# Ubiquitin-conjugating enzyme E2 W (Ube2w), Mus musculus [Q8VDW4]

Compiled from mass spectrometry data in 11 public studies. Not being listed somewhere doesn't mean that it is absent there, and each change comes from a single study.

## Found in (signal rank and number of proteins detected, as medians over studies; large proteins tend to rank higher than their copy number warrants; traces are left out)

late 1-cell embryo — #2100 of 5200 (2 studies, 1200 to 3000)
late 2-cell embryo — #2300 of 5200 (2 studies, 1500 to 3100)
MII oocytes — #2500 of 5200 (2 studies, 1500 to 3400)
blood progenitor cells — #3200 of 8300 (1 study)
embryonic fibroblasts — #5000 of 8800 (1 study)
CD8+ T cells — #5000 of 7900 (1 study)
BV-2 cells — #5200 of 8100 (1 study)

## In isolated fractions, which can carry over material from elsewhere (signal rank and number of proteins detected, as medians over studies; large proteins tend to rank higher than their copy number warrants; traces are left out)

brain microvessels, microvascular fragments — #2100 of 9100 (1 study)

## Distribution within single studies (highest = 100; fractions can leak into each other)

late 1-cell embryo 100, 4-cell embryo 92, late 2-cell embryo 85, MII oocytes 84, down to blastocyst 12

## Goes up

anti-IgM + anti-CD40 (40 h) vs naive — B cells purified from lymph nodes of adult C57BL/6 mice — 4.5-fold (n=3)
anti-IgM + IL-4 (40 h) vs naive — B cells purified from lymph nodes of adult C57BL/6 mice — 4.9-fold (n=3)
postnatal day 15 vs day 10 — oocytes isolated from mouse ovaries — 2.3-fold (n=6)

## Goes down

Compound 27 Elovl1 inhibitor (7 days) vs vehicle — membrane fraction of bone marrow cells from INR leukemic mice co-cultured with bone marrow endothelial cells — 2.1-fold (n=3)
round spermatids vs late diplotene spermatocytes — sorted male germ cells from mouse testis — 3.4-fold (n=3)